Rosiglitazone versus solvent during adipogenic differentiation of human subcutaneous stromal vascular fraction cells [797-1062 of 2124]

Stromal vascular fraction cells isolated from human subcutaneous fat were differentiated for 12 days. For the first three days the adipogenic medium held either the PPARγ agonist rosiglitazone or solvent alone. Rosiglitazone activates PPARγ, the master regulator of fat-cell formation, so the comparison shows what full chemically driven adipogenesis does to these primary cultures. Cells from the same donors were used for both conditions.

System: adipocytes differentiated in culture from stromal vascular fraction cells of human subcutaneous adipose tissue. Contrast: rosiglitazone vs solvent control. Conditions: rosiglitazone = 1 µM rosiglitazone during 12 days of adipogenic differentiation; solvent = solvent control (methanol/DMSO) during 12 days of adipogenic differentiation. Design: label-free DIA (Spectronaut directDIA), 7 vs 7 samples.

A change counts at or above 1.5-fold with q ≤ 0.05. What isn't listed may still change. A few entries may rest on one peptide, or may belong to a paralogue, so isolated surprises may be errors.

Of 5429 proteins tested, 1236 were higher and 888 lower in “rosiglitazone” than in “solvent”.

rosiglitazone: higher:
• ALDH2 Aldehyde dehydrogenase, mitochondrial [P05091]	3.6-fold, 7/7 agree
• MIEF1 Mitochondrial dynamics protein MIEF1 [Q9NQG6]	3.6-fold, 5/5 agree
• NDUFB6 NADH dehydrogenase [ubiquinone] 1 beta subcomplex subunit 6 [O95139]	3.6-fold, 7/7 agree
• SYNM Synemin [O15061]	3.6-fold, 6/6 agree
• RDH13 Retinol dehydrogenase 13 [Q8NBN7]	3.6-fold, 7/7 agree
• WARS2 Tryptophan--tRNA ligase, mitochondrial [Q9UGM6]	3.6-fold, 7/7 agree
• MRPS11 Small ribosomal subunit protein uS11m [P82912]	3.6-fold, 7/7 agree
• TMBIM1 Protein lifeguard 3 [Q969X1]	3.6-fold, 7/7 agree
• SPR Sepiapterin reductase [P35270]	3.6-fold, 7/7 agree
• CD302 CD302 antigen [Q8IX05]	3.6-fold, 6/6 agree
• COX6C Cytochrome c oxidase subunit 6C [P09669]	3.6-fold, 7/7 agree
• GSTZ1 Maleylacetoacetate isomerase [O43708]	3.6-fold, 7/7 agree
• GYS1 Glycogen [starch] synthase, muscle [P13807]	3.6-fold, 7/7 agree
• GDE1 Glycerophosphodiester phosphodiesterase 1 [Q9NZC3]	3.6-fold, 7/7 agree
• PEBP1 Phosphatidylethanolamine-binding protein 1 [P30086]	3.6-fold, 7/7 agree
• SCRN2 Secernin-2 [Q96FV2]	3.6-fold, 7/7 agree
• ELOVL1 Very long chain fatty acid elongase 1 [Q9BW60]	3.6-fold, 7/7 agree
• NDUFA6 NADH dehydrogenase [ubiquinone] 1 alpha subcomplex subunit 6 [P56556]	3.6-fold, 7/7 agree
• NUBPL Iron-sulfur cluster transfer protein NUBPL [Q8TB37]	3.6-fold, 6/6 agree
• ROMO1 Reactive oxygen species modulator 1 [P60602]	3.5-fold, 7/7 agree
• APBB1IP Amyloid beta A4 precursor protein-binding family B member 1-interacting protein [Q7Z5R6]	3.5-fold, 7/7 agree
• PPP1R14A Protein phosphatase 1 regulatory subunit 14A [Q96A00]	3.5-fold, 5/5 agree
• MMUT Methylmalonyl-CoA mutase, mitochondrial [P22033]	3.5-fold, 7/7 agree
• CRELD1 Protein disulfide isomerase CRELD1 [Q96HD1]	3.5-fold, 7/7 agree
• ERG28 Ergosterol biosynthetic protein 28 homolog [Q9UKR5]	3.5-fold, 6/6 agree
• HSD17B8 (3R)-3-hydroxyacyl-CoA dehydrogenase [Q92506]	3.5-fold, 7/7 agree
• AK3 GTP:AMP phosphotransferase AK3, mitochondrial [Q9UIJ7]	3.5-fold, 7/7 agree
• AUH Methylglutaconyl-CoA hydratase, mitochondrial [Q13825]	3.5-fold, 7/7 agree
• MDH1 Malate dehydrogenase, cytoplasmic [P40925]	3.5-fold, 7/7 agree
• UNG Uracil-DNA glycosylase [P13051]	3.5-fold, 3/3 agree
• FH Fumarate hydratase, mitochondrial [P07954]	3.5-fold, 7/7 agree
• OSBPL11 Oxysterol-binding protein-related protein 11 [Q9BXB4]	3.5-fold, 7/7 agree
• IBA57 Iron-sulfur cluster assembly factor IBA57, mitochondrial [Q5T440]	3.5-fold, 7/7 agree
• CHL1 Neural cell adhesion molecule L1-like protein [O00533]	3.4-fold, 4/4 agree
• SPG7 Mitochondrial inner membrane m-AAA protease component paraplegin [Q9UQ90]	3.4-fold, 4/4 agree
• OLFM2 Noelin-2 [O95897]	3.4-fold, 5/5 agree
• ITGA6 Integrin alpha-6 [P23229]	3.4-fold, 7/7 agree
• LGALS3BP Galectin-3-binding protein [Q08380]	3.4-fold, 7/7 agree
• COX7A2 Cytochrome c oxidase subunit 7A2, mitochondrial [P14406]	3.4-fold, 7/7 agree
• UBL7 Ubiquitin-like protein 7 [Q96S82]	3.4-fold, 5/5 agree
• PGD 6-phosphogluconate dehydrogenase, decarboxylating [P52209]	3.4-fold, 7/7 agree
• F11R Junctional adhesion molecule A [Q9Y624]	3.4-fold, 6/6 agree
• GBE1 1,4-alpha-glucan-branching enzyme [Q04446]	3.4-fold, 7/7 agree
• MRPL57 Large ribosomal subunit protein mL63 [Q9BQC6]	3.4-fold, 5/5 agree
• HSPB3 Heat shock protein beta-3 [Q12988]	3.4-fold, 7/7 agree
• PYGL Glycogen phosphorylase, liver form [P06737]	3.4-fold, 7/7 agree
• SIRT3 NAD-dependent protein deacetylase sirtuin-3, mitochondrial [Q9NTG7]	3.4-fold, 7/7 agree
• DLST Dihydrolipoyllysine-residue succinyltransferase component of 2-oxoglutarate dehydrogenase complex, mitochondrial [P36957]	3.4-fold, 7/7 agree
• TIMM50 Mitochondrial import inner membrane translocase subunit TIM50 [Q3ZCQ8]	3.4-fold, 7/7 agree
• EEPD1 Endonuclease/exonuclease/phosphatase family domain-containing protein 1 [Q7L9B9]	3.4-fold, 5/5 agree
• ATP5ME ATP synthase F(0) complex subunit e, mitochondrial [P56385]	3.4-fold, 7/7 agree
• MPST 3-mercaptopyruvate sulfurtransferase [P25325]	3.4-fold, 7/7 agree
• MTHFD1 C-1-tetrahydrofolate synthase, cytoplasmic [P11586]	3.3-fold, 7/7 agree
• DOCK11 Dedicator of cytokinesis protein 11 [Q5JSL3]	3.3-fold, 7/7 agree
• TRMT10C tRNA methyltransferase 10 homolog C [Q7L0Y3]	3.3-fold, 7/7 agree
• COX4I1 Cytochrome c oxidase subunit 4 isoform 1, mitochondrial [P13073]	3.3-fold, 7/7 agree
• PTGR3 Prostaglandin reductase 3 [Q8N4Q0]	3.3-fold, 7/7 agree
• NDUFA2 NADH dehydrogenase [ubiquinone] 1 alpha subcomplex subunit 2 [O43678]	3.3-fold, 7/7 agree
• XPNPEP3 Xaa-Pro aminopeptidase 3 [Q9NQH7]	3.3-fold, 7/7 agree
• MYEF2 Myelin expression factor 2 [Q9P2K5]	3.3-fold, 2/2 agree
• CST3 Cystatin-C [P01034]	3.3-fold, 7/7 agree
• C1QBP Complement component 1 Q subcomponent-binding protein, mitochondrial [Q07021]	3.3-fold, 7/7 agree
• ECI2 Enoyl-CoA delta isomerase 2 [O75521]	3.3-fold, 7/7 agree
• LARS2 Leucine--tRNA ligase, mitochondrial [Q15031]	3.3-fold, 7/7 agree
• SLC25A11 Mitochondrial 2-oxoglutarate/malate carrier protein [Q02978]	3.3-fold, 7/7 agree
• ATP5PO ATP synthase peripheral stalk subunit OSCP, mitochondrial [P48047]	3.3-fold, 7/7 agree
• PNPLA8 Calcium-independent phospholipase A2-gamma [Q9NP80]	3.3-fold, 7/7 agree
• OPA3 Optic atrophy 3 protein [Q9H6K4]	3.3-fold, 7/7 agree
• MT-CO2 Cytochrome c oxidase subunit 2 [P00403]	3.2-fold, 7/7 agree
• MACROD1 ADP-ribose glycohydrolase MACROD1 [Q9BQ69]	3.2-fold, 7/7 agree
• AFG3L2 Mitochondrial inner membrane m-AAA protease component AFG3L2 [Q9Y4W6]	3.2-fold, 7/7 agree
• NSUN4 5-cytosine rRNA methyltransferase NSUN4 [Q96CB9]	3.2-fold, 5/5 agree
• NDUFA8 NADH dehydrogenase [ubiquinone] 1 alpha subcomplex subunit 8 [P51970]	3.2-fold, 7/7 agree
• PTRH1 Peptidyl-tRNA hydrolase [Q86Y79]	3.2-fold, 7/7 agree
• HACD2 Very-long-chain (3R)-3-hydroxyacyl-CoA dehydratase 2 [Q6Y1H2]	3.2-fold, 7/7 agree
• DGLUCY D-glutamate cyclase, mitochondrial [Q7Z3D6]	3.2-fold, 6/6 agree
• ACSF3 Malonate--CoA ligase ACSF3, mitochondrial [Q4G176]	3.2-fold, 7/7 agree
• PFKFB3 6-phosphofructo-2-kinase/fructose-2,6-bisphosphatase 3 [Q16875]	3.2-fold, 7/7 agree
• CLPB Mitochondrial disaggregase [Q9H078]	3.2-fold, 7/7 agree
• OPLAH 5-oxoprolinase [O14841]	3.2-fold, 7/7 agree
• TUFM Elongation factor Tu, mitochondrial [P49411]	3.2-fold, 7/7 agree
• FAU Ubiquitin-like FUBI-ribosomal protein eS30 fusion protein [P62861]	3.2-fold, 7/7 agree
• NDUFAF7 Protein arginine methyltransferase NDUFAF7, mitochondrial [Q7L592]	3.2-fold, 7/7 agree
• PIR Pirin [O00625]	3.2-fold, 7/7 agree
• MGP Matrix Gla protein [P08493]	3.2-fold, 6/7 agree
• TMCO1 Calcium load-activated calcium channel [Q9UM00]	3.2-fold, 7/7 agree
• TIMM22 Mitochondrial import inner membrane translocase subunit Tim22 [Q9Y584]	3.2-fold, 7/7 agree
• MRPS25 Small ribosomal subunit protein mS25 [P82663]	3.2-fold, 7/7 agree
• ATP5MC1 ATP synthase F(0) complex subunit C1, mitochondrial [P05496]	3.1-fold, 5/6 agree
• SLC25A5 ADP/ATP translocase 2 [P05141]	3.1-fold, 7/7 agree
• ARRB1 Beta-arrestin-1 [P49407]	3.1-fold, 7/7 agree
• IDH2 Isocitrate dehydrogenase [NADP], mitochondrial [P48735]	3.1-fold, 7/7 agree
• CRYBG1 Beta/gamma crystallin domain-containing protein 1 [Q9Y4K1]	3.1-fold, 2/2 agree
• MT-ATP6 ATP synthase F(0) complex subunit a [P00846]	3.1-fold, 7/7 agree
• MRPL39 Large ribosomal subunit protein mL39 [Q9NYK5]	3.1-fold, 7/7 agree
• ARL6IP5 PRA1 family protein 3 [O75915]	3.1-fold, 7/7 agree
• MSRA Mitochondrial peptide methionine sulfoxide reductase [Q9UJ68]	3.1-fold, 7/7 agree
• ASS1 Argininosuccinate synthase [P00966]	3.1-fold, 7/7 agree
• CAVIN2 Caveolae-associated protein 2 [O95810]	3.1-fold, 7/7 agree
• CUTC Copper homeostasis protein cutC homolog [Q9NTM9]	3.1-fold, 7/7 agree
• MRPS21 Small ribosomal subunit protein bS21m [P82921]	3.1-fold, 7/7 agree
• FUNDC2 FUN14 domain-containing protein 2 [Q9BWH2]	3.1-fold, 7/7 agree
• PEX16 Peroxisomal membrane protein PEX16 [Q9Y5Y5]	3.1-fold, 6/6 agree
• TJP2 Tight junction protein 2 [Q9UDY2]	3.1-fold, 7/7 agree
• APMAP Adipocyte plasma membrane-associated protein [Q9HDC9]	3.1-fold, 7/7 agree
• MME Neprilysin [P08473]	3.1-fold, 7/7 agree
• MMAA Methylmalonic aciduria type A protein, mitochondrial [Q8IVH4]	3.1-fold, 7/7 agree
• TMEM160 Transmembrane protein 160 [Q9NX00]	3.1-fold, 7/7 agree
• MRPL27 Large ribosomal subunit protein bL27m [Q9P0M9]	3.1-fold, 7/7 agree
• ACOT13 Acyl-coenzyme A thioesterase 13 [Q9NPJ3]	3.1-fold, 7/7 agree
• HACL1 2-hydroxyacyl-CoA lyase 1 [Q9UJ83]	3.1-fold, 7/7 agree
• ATP5PB ATP synthase peripheral stalk subunit b, mitochondrial [P24539]	3.1-fold, 7/7 agree
• MRPL14 Large ribosomal subunit protein uL14m [Q6P1L8]	3.1-fold, 7/7 agree
• HSD17B10 3-hydroxyacyl-CoA dehydrogenase type-2 [Q99714]	3.1-fold, 7/7 agree
• GNG2 Guanine nucleotide-binding protein G(I)/G(S)/G(O) subunit gamma-2 [P59768]	3-fold, 5/6 agree
• UQCRFS1 Cytochrome b-c1 complex subunit Rieske, mitochondrial [P47985]	3-fold, 7/7 agree
• MRPL34 Large ribosomal subunit protein bL34m [Q9BQ48]	3-fold, 7/7 agree
• BTD Biotinidase [P43251]	3-fold, 6/6 agree
• CA2 Carbonic anhydrase 2 [P00918]	3-fold, 7/7 agree
• GSTK1 Glutathione S-transferase kappa 1 [Q9Y2Q3]	3-fold, 7/7 agree
• NDUFAF2 NADH dehydrogenase [ubiquinone] 1 alpha subcomplex assembly factor 2 [Q8N183]	3-fold, 7/7 agree
• THNSL1 Threonine synthase-like 1 [Q8IYQ7]	3-fold, 7/7 agree
• HTRA2 Serine protease HTRA2, mitochondrial [O43464]	3-fold, 7/7 agree
• CRYAB Alpha-crystallin B chain [P02511]	3-fold, 7/7 agree
• FAHD1 Oxaloacetate tautomerase FAHD1, mitochondrial [Q6P587]	3-fold, 7/7 agree
• ACAD9 Complex I assembly factor ACAD9, mitochondrial [Q9H845]	3-fold, 7/7 agree
• DDX28 Probable ATP-dependent RNA helicase DDX28 [Q9NUL7]	3-fold, 5/5 agree
• GK Glycerol kinase [P32189]	3-fold, 7/7 agree
• LRRC10B Leucine-rich repeat-containing protein 10B [A6NIK2]	3-fold, 6/6 agree
• MT-CO1 Cytochrome c oxidase subunit 1 [P00395]	3-fold, 5/5 agree
• APIP Methylthioribulose-1-phosphate dehydratase [Q96GX9]	3-fold, 7/7 agree
• NDRG2 Protein NDRG2 [Q9UN36]	3-fold, 7/7 agree
• CHCHD3 MICOS complex subunit MIC19 [Q9NX63]	3-fold, 7/7 agree

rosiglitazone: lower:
• TPM2 Tropomyosin beta chain [P07951]	2-fold, 7/7 agree
• NUDT1 Oxidized purine nucleoside triphosphate hydrolase [P36639]	2-fold, 7/7 agree
• URM1 Ubiquitin-related modifier 1 [Q9BTM9]	2-fold, 4/4 agree
• VWF von Willebrand factor [P04275]	2-fold, 7/7 agree
• RFC5 Replication factor C subunit 5 [P40937]	2-fold, 5/5 agree
• MMP14 Matrix metalloproteinase-14 [P50281]	2-fold, 7/7 agree
• ITPRIP Inositol 1,4,5-trisphosphate receptor-interacting protein [Q8IWB1]	2-fold, 3/3 agree
• CTNND1 Catenin delta-1 [O60716]	2-fold, 7/7 agree
• NPM3 Nucleoplasmin-3 [O75607]	2-fold, 6/7 agree
• POLG DNA polymerase subunit gamma-1 [P54098]	2-fold, 7/7 agree
• RTN2 Reticulon-2 [O75298]	2-fold, 7/7 agree
• ANXA4 Annexin A4 [P09525]	2-fold, 7/7 agree
• PRRX1 Paired mesoderm homeobox protein 1 [P54821]	2-fold, 7/7 agree
• LARP1B La-related protein 1B [Q659C4]	2-fold, 4/4 agree
• COL6A3 Collagen alpha-3(VI) chain [P12111]	2-fold, 6/7 agree
• EIF4B Eukaryotic translation initiation factor 4B [P23588]	2-fold, 7/7 agree
• NEDD4 E3 ubiquitin-protein ligase NEDD4 [P46934]	2-fold, 7/7 agree
• LRRFIP1 Leucine-rich repeat flightless-interacting protein 1 [Q32MZ4]	2-fold, 7/7 agree
• RBM3 RNA-binding protein 3 [P98179]	2-fold, 7/7 agree
• KDM5C Lysine-specific demethylase 5C [P41229]	2-fold, 4/4 agree
• SUN2 SUN domain-containing protein 2 [Q9UH99]	2-fold, 7/7 agree
• SAP30BP SAP30-binding protein [Q9UHR5]	2-fold, 6/6 agree
• SNX18 Sorting nexin-18 [Q96RF0]	2-fold, 7/7 agree
• LMCD1 LIM and cysteine-rich domains protein 1 [Q9NZU5]	2-fold, 6/7 agree
• ITGB3 Integrin beta-3 [P05106]	2-fold, 7/7 agree
• GJA1 Gap junction alpha-1 protein [P17302]	2-fold, 7/7 agree
• PTRHD1 Putative peptidyl-tRNA hydrolase PTRHD1 [Q6GMV3]	2-fold, 5/6 agree
• CPT1A Carnitine O-palmitoyltransferase 1, liver isoform [P50416]	2-fold, 7/7 agree
• SNX4 Sorting nexin-4 [O95219]	2-fold, 7/7 agree
• ABCC4 ATP-binding cassette sub-family C member 4 [O15439]	2-fold, 7/7 agree
• SERAC1 Protein SERAC1 [Q96JX3]	2-fold, 5/5 agree
• ENAH Protein enabled homolog [Q8N8S7]	1.9-fold, 7/7 agree
• DOCK6 Dedicator of cytokinesis protein 6 [Q96HP0]	1.9-fold, 7/7 agree
• MAP4K5 Mitogen-activated protein kinase kinase kinase kinase 5 [Q9Y4K4]	1.9-fold, 7/7 agree
• RBFOX2 RNA binding protein fox-1 homolog 2 [O43251]	1.9-fold, 7/7 agree
• SUMO2 Small ubiquitin-related modifier 2 [P61956]	1.9-fold, 7/7 agree
• TECPR1 Tectonin beta-propeller repeat-containing protein 1 [Q7Z6L1]	1.9-fold, 3/3 agree
• REXO2 Oligoribonuclease, mitochondrial [Q9Y3B8]	1.9-fold, 7/7 agree
• RALBP1 RalA-binding protein 1 [Q15311]	1.9-fold, 7/7 agree
• MPRIP Myosin phosphatase Rho-interacting protein [Q6WCQ1]	1.9-fold, 7/7 agree
• GLS Glutaminase kidney isoform, mitochondrial [O94925]	1.9-fold, 7/7 agree
• PIK3R6 Phosphoinositide 3-kinase regulatory subunit 6 [Q5UE93]	1.9-fold, 4/4 agree
• CLIP1 CAP-Gly domain-containing linker protein 1 [P30622]	1.9-fold, 7/7 agree
• STARD5 StAR-related lipid transfer protein 5 [Q9NSY2]	1.9-fold, 6/7 agree
• PIP5K1A Phosphatidylinositol 4-phosphate 5-kinase type-1 alpha [Q99755]	1.9-fold, 7/7 agree
• LZTFL1 Leucine zipper transcription factor-like protein 1 [Q9NQ48]	1.9-fold, 7/7 agree
• DAP Death-associated protein 1 [P51397]	1.9-fold, 7/7 agree
• CREB1 Cyclic AMP-responsive element-binding protein 1 [P16220]	1.9-fold, 7/7 agree
• MPG DNA-3-methyladenine glycosylase [P29372]	1.9-fold, 7/7 agree
• TCEAL4 Transcription elongation factor A protein-like 4 [Q96EI5]	1.9-fold, 6/7 agree
• SYDE1 Rho GTPase-activating protein SYDE1 [Q6ZW31]	1.9-fold, 7/7 agree
• PLXNB2 Plexin-B2 [O15031]	1.9-fold, 7/7 agree
• CALU Calumenin [O43852]	1.9-fold, 7/7 agree
• ACTA1 Actin, alpha skeletal muscle [P68133]	1.9-fold, 5/6 agree
• CNPY4 Protein canopy homolog 4 [Q8N129]	1.9-fold, 7/7 agree
• RAB34 Ras-related protein Rab-34 [Q9BZG1]	1.9-fold, 7/7 agree
• IFI35 Interferon-induced 35 kDa protein [P80217]	1.9-fold, 7/7 agree
• TPM3 Tropomyosin alpha-3 chain [P06753]	1.9-fold, 7/7 agree
• SORBS3 Vinexin [O60504]	1.9-fold, 7/7 agree
• AMOT Angiomotin [Q4VCS5]	1.9-fold, 6/7 agree
• TCEAL2 Transcription elongation factor A protein-like 2 [Q9H3H9]	1.9-fold, 4/4 agree
• HSF1 Heat shock factor protein 1 [Q00613]	1.9-fold, 5/5 agree
• NIN Ninein [Q8N4C6]	1.9-fold, 7/7 agree
• AKT1S1 Proline-rich AKT1 substrate 1 [Q96B36]	1.9-fold, 6/7 agree
• LSM8 U6 snRNA-associated Sm-like protein LSm8 [O95777]	1.9-fold, 7/7 agree
• SPECC1L Cytospin-A [Q69YQ0]	1.9-fold, 7/7 agree
• NFATC4 Nuclear factor of activated T-cells, cytoplasmic 4 [Q14934]	1.9-fold, 3/3 agree
• SNX9 Sorting nexin-9 [Q9Y5X1]	1.9-fold, 7/7 agree
• PFDN5 Prefoldin subunit 5 [Q99471]	1.9-fold, 6/7 agree
• P2RX4 P2X purinoceptor 4 [Q99571]	1.9-fold, 6/6 agree
• AXL Tyrosine-protein kinase receptor UFO [P30530]	1.9-fold, 7/7 agree
• RAB3IL1 Guanine nucleotide exchange factor for Rab-3A [Q8TBN0]	1.9-fold, 5/5 agree
• DPP4 Dipeptidyl peptidase 4 [P27487]	1.9-fold, 7/7 agree
• GBA1 Lysosomal acid glucosylceramidase [P04062]	1.9-fold, 7/7 agree
• CHLSN Protein cholesin [Q9BRJ6]	1.9-fold, 6/7 agree
• CACNA1D Voltage-dependent L-type calcium channel subunit alpha-1D [Q01668]	1.9-fold, 2/2 agree
• CNN3 Calponin-3 [Q15417]	1.9-fold, 7/7 agree
• MTHFD2 Bifunctional methylenetetrahydrofolate dehydrogenase/cyclohydrolase, mitochondrial [P13995]	1.9-fold, 7/7 agree
• LMNB1 Lamin-B1 [P20700]	1.9-fold, 7/7 agree
• PPFIBP1 Liprin-beta-1 [Q86W92]	1.9-fold, 7/7 agree
• SWAP70 Switch-associated protein 70 [Q9UH65]	1.9-fold, 7/7 agree
• PTPN9 Tyrosine-protein phosphatase non-receptor type 9 [P43378]	1.9-fold, 7/7 agree
• EFHD2 EF-hand domain-containing protein D2 [Q96C19]	1.9-fold, 7/7 agree
• PSMB10 Proteasome subunit beta type-10 [P40306]	1.9-fold, 7/7 agree
• RBMS2 RNA-binding motif, single-stranded-interacting protein 2 [Q15434]	1.9-fold, 3/3 agree
• PPP1CA Serine/threonine-protein phosphatase PP1-alpha catalytic subunit [P62136]	1.9-fold, 7/7 agree
• TTC28 Tetratricopeptide repeat protein 28 [Q96AY4]	1.9-fold, 6/6 agree
• HNRNPH3 Heterogeneous nuclear ribonucleoprotein H3 [P31942]	1.9-fold, 7/7 agree
• MCFD2 Multiple coagulation factor deficiency protein 2 [Q8NI22]	1.9-fold, 3/3 agree
• CAP2 Adenylyl cyclase-associated protein 2 [P40123]	1.9-fold, 7/7 agree
• TMUB1 Transmembrane and ubiquitin-like domain-containing protein 1 [Q9BVT8]	1.9-fold, 6/6 agree
• CTTNBP2NL CTTNBP2 N-terminal-like protein [Q9P2B4]	1.9-fold, 7/7 agree
• CCDC9 Coiled-coil domain-containing protein 9 [Q9Y3X0]	1.9-fold, 5/6 agree
• STAB1 Stabilin-1 [Q9NY15]	1.9-fold, 6/7 agree
• TUBB4A Tubulin beta-4A chain [P04350]	1.9-fold, 7/7 agree
• CEP41 Centrosomal protein of 41 kDa [Q9BYV8]	1.9-fold, 6/7 agree
• PDAP1 28 kDa heat- and acid-stable phosphoprotein [Q13442]	1.9-fold, 7/7 agree
• PPIC Peptidyl-prolyl cis-trans isomerase C [P45877]	1.9-fold, 7/7 agree
• LRRC32 Transforming growth factor beta activator LRRC32 [Q14392]	1.9-fold, 6/7 agree
• RASA1 Ras GTPase-activating protein 1 [P20936]	1.9-fold, 7/7 agree
• TUBB3 Tubulin beta-3 chain [Q13509]	1.9-fold, 7/7 agree
• DNAJC1 DnaJ homolog subfamily C member 1 [Q96KC8]	1.8-fold, 7/7 agree
• SGCD Delta-sarcoglycan [Q92629]	1.8-fold, 7/7 agree
• CNN2 Calponin-2 [Q99439]	1.8-fold, 7/7 agree
• TAGLN Transgelin [Q01995]	1.8-fold, 7/7 agree
• MAP1LC3B2 Microtubule-associated protein 1 light chain 3 beta 2 [A6NCE7]	1.8-fold, 7/7 agree
• FERMT3 Fermitin family homolog 3 [Q86UX7]	1.8-fold, 6/7 agree
• UACA Uveal autoantigen with coiled-coil domains and ankyrin repeats [Q9BZF9]	1.8-fold, 7/7 agree
• CYTH3 Cytohesin-3 [O43739]	1.8-fold, 7/7 agree
• MSN Moesin [P26038]	1.8-fold, 7/7 agree
• CC2D1A Coiled-coil and C2 domain-containing protein 1A [Q6P1N0]	1.8-fold, 7/7 agree
• TMEM119 Transmembrane protein 119 [Q4V9L6]	1.8-fold, 6/7 agree
• CIRBP Cold-inducible RNA-binding protein [Q14011]	1.8-fold, 7/7 agree
• ANKRD13A Ankyrin repeat domain-containing protein 13A [Q8IZ07]	1.8-fold, 7/7 agree
• H1-10 Histone H1.10 [Q92522]	1.8-fold, 7/7 agree
• LRRN2 Leucine-rich repeat neuronal protein 2 [O75325]	1.8-fold, 5/6 agree
• NAP1L1 Nucleosome assembly protein 1-like 1 [P55209]	1.8-fold, 7/7 agree
• NEDD1 Protein NEDD1 [Q8NHV4]	1.8-fold, 6/6 agree
• CTIF CBP80/20-dependent translation initiation factor [O43310]	1.8-fold, 7/7 agree
• NF2 Merlin [P35240]	1.8-fold, 4/4 agree
• TBC1D8B TBC1 domain family member 8B [Q0IIM8]	1.8-fold, 7/7 agree
• TNS3 Tensin-3 [Q68CZ2]	1.8-fold, 7/7 agree
• GPC4 Glypican-4 [O75487]	1.8-fold, 7/7 agree
• PTGS1 Prostaglandin G/H synthase 1 [P23219]	1.8-fold, 6/7 agree
• JAM3 Junctional adhesion molecule C [Q9BX67]	1.8-fold, 6/7 agree
• BPGM Bisphosphoglycerate mutase [P07738]	1.8-fold, 7/7 agree
• LAMP1 Lysosome-associated membrane glycoprotein 1 [P11279]	1.8-fold, 7/7 agree
• TRAM1 Translocating chain-associated membrane protein 1 [Q15629]	1.8-fold, 7/7 agree
• MSH6 DNA mismatch repair protein Msh6 [P52701]	1.8-fold, 6/6 agree
• WASHC3 WASH complex subunit 3 [Q9Y3C0]	1.8-fold, 7/7 agree
• SH3BGRL Adapter SH3BGRL [O75368]	1.8-fold, 7/7 agree
• DOCK1 Dedicator of cytokinesis protein 1 [Q14185]	1.8-fold, 7/7 agree
• CDC27 Cell division cycle protein 27 homolog [P30260]	1.8-fold, 6/6 agree